Os04g0337500 – Probable aldo-keto reductase 1 in Oryza sativa [Q0JE32]

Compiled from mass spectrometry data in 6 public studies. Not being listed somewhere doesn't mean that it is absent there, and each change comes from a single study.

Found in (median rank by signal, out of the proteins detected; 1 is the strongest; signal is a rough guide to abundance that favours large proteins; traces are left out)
- leaf  rank 1300 of 6800 (4 studies, 590 to 4400)
- leaf (Oryza sativa with Magnaporthe oryzae)  rank 710 of 1600 (1 study)
- shoot (Oryza sativa with Rhizoctonia solani)  rank 1600 of 4300 (1 study)
- shoot  rank 1700 of 4300 (1 study)
- seedling  rank 1800 of 4200 (1 study)
- seed  rank 3100 of 6000 (1 study)